RPL38 (Large ribosomal subunit protein eL38) in Saccharomyces cerevisiae

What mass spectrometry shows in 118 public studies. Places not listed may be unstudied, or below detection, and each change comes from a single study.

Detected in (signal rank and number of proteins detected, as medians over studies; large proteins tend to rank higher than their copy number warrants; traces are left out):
- cultured cells — #170 of 2700 (96 studies, middle half 120 to 300)
- meiotic cells — #430 of 2600 (1 study)
- colonies — #480 of 2500 (1 study)
- yeast bread (Triticum aestivum with Saccharomyces cerevisiae) — #470 of 1400 (1 study)

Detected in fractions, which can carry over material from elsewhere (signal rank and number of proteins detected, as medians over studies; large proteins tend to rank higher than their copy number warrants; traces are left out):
- cultured cells, nucleus — #64 of 3300 (1 study)
- cultured cells, 78,000 g pellet — #70 of 2800 (1 study)
- cultured cells, 24,000 g pellet — #84 of 3400 (1 study)
- cultured cells, 12,000 g pellet — #95 of 3600 (1 study)
- cultured cells, polysome fraction F3 — #54 of 840 (1 study)
- cultured cells, 6,000 g pellet — #140 of 4000 (1 study)
- cultured cells, cytosol — #110 of 2600 (1 study)
- cultured cells, crude membranes — #130 of 3500 (1 study)
- cultured cells, polysome fraction F4 — #62 of 810 (1 study)
- cultured cells, 1,000 g pellet — #140 of 3900 (1 study)
- cultured cells, 3,000 g pellet — #160 of 3900 (1 study)
- cultured cells, size-exclusion fraction 6 (high molecular weight) — #63 of 580 (1 study)
- cultured cells, insoluble fraction — #150 of 3000 (2 studies, 75 to 220)
- cultured cells, size-exclusion fraction 5 (high molecular weight) — #66 of 610 (1 study)
- cultured cells, polysome fraction F2 (disomes) — #82 of 920 (1 study)
- cultured cells, heavy polysome fraction F5 — #71 of 680 (1 study)
- cultured cells, monosome fraction F1 — #87 of 1000 (1 study)
- cultured cells, ribosomes — #130 of 1900 (1 study)
- cultured cells, mitochondria — #210 of 2900 (4 studies, 140 to 270)
- cultured cells, soluble fraction — #210 of 2200 (4 studies, 160 to 270)
- cultured cells, chromatin — #440 of 4300 (2 studies, 270 to 610)
- cultured cells, ER membranes, Rtn1 immunoisolation — #400 of 1600 (1 study)
- cultured cells, vacuoles — #450 of 2000 (2 studies, 420 to 480)

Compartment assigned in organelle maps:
- ribosome — yeast cells

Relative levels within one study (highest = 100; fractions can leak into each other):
- fractions of cultured cells: crude membranes 100, ER membranes, Rtn1 immunoisolation 80, whole 39, carbonate-washed membranes 3
- fractions of cultured cells: 100 kDa filter retentate 100, 30 kDa filter retentate 1, 50 kDa filter retentate 1
- fractions of cultured cells: 78,000 g pellet 100, 24,000 g pellet 36, cytosol 27, 12,000 g pellet 19, down to 6,000 g pellet 13

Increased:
- 46 °C for 10 min vs 25 °C — soluble fraction of Saccharomyces cerevisiae cultures — 2x (n=3)
- 46 °C for 30 min vs 25 °C — soluble fraction of Saccharomyces cerevisiae cultures — 2.2x (n=3)
- nitrogen limitation (C/N 50) vs carbon limitation — Saccharomyces cerevisiae chemostat cultures at dilution rate 0.2 per hour — 2.3x (n=2)
- Zeocin vs untreated, in wild-type cells — chromatin fraction of alpha-factor G1-arrested Saccharomyces cerevisiae cells — 1.3x (n=3)
- 0.45 mM H2O2 (15 min) vs untreated, monosome fraction — sucrose gradient fractions of formaldehyde-crosslinked cytoplasmic extracts from Saccharomyces cerevisiae BY4741 cells — 4.1x (n=4)
- 10 mM 3-AT (15 min) vs untreated, monosome fraction — sucrose gradient fractions of formaldehyde-crosslinked cytoplasmic extracts from Saccharomyces cerevisiae BY4741 cells — 9.2x (n=4)
- 2 h recovery vs YPE growth, wild type — Saccharomyces cerevisiae cells — 1.6x (n=3)

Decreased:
- 24 h vs start of fermentation — Saccharomyces cerevisiae yeast cells in beer fermentation — 1.8x (n=2)
- tunicamycin (4 h) vs untreated — wild-type Saccharomyces cerevisiae cells grown in SCD medium — 2x (n=4)
- tunicamycin (4 h) vs untreated, in rpn4 deletion cells — wild-type Saccharomyces cerevisiae cells grown in SCD medium — 1.6x (n=4)
- 37 °C for 30 min then recovery at 25 °C vs 25 °C — soluble fraction of Saccharomyces cerevisiae cultures — 1.9x (n=3)
- 42 °C for 30 min then recovery at 25 °C vs 25 °C — soluble fraction of Saccharomyces cerevisiae cultures — 2.6x (n=3)
- H2O2 (0.4 mM, 1 h) vs unstressed, eIF4G2-only strain — Saccharomyces cerevisiae homogenic eIF4G2-only strain cells grown in SCD medium — 1.5x (n=3)
- 41°C for 4 h vs 25°C, in wild-type — Saccharomyces cerevisiae BY4741 cells grown in YPD — 1.7x (n=3)
- 8 mM DTT (2 h) vs untreated — whole-cell homogenate of Saccharomyces cerevisiae (strain SSY122) cells grown in SCD medium — 1.9x (n=3)
- ethanol vs glucose as carbon source, wild type — Saccharomyces cerevisiae cells — 1.5x (n=4)

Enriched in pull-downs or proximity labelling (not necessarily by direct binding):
- Myc-tagged wild-type Stm1 pull-down vs control pull-down — anti-Myc pull-downs from Saccharomyces cerevisiae cells — 9.1x (n=3)
- Myc-tagged N-terminal deletion Stm1 pull-down vs control pull-down — anti-Myc pull-downs from Saccharomyces cerevisiae cells — 6.9x (n=3)
- Stm1 pull-down vs GFP control pull-down — anti-c-Myc pull-downs from Saccharomyces cerevisiae cells treated with cycloheximide — 25x (n=3)
- Stm1 deltaIDR pull-down vs GFP control pull-down — anti-c-Myc pull-downs from Saccharomyces cerevisiae cells treated with cycloheximide — 13x (n=3)
- Prp43-TAP pull-down vs untagged control pull-down — TAP pull-downs from Saccharomyces cerevisiae BY4741 cells grown in YPD — 39x (n=4)
- Phb2-FLAG pull-down vs untagged wild-type control, LDS elution — anti-FLAG pull-downs from lysed mitochondria of Saccharomyces cerevisiae — 9.2x (n=3)

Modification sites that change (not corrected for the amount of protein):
- T6 phosphorylation (P49167): nitrogen starvation vs exponential growth, wild type — Saccharomyces cerevisiae wild-type cells grown in synthetic dextrose complete medium — 1.7x higher (n=6)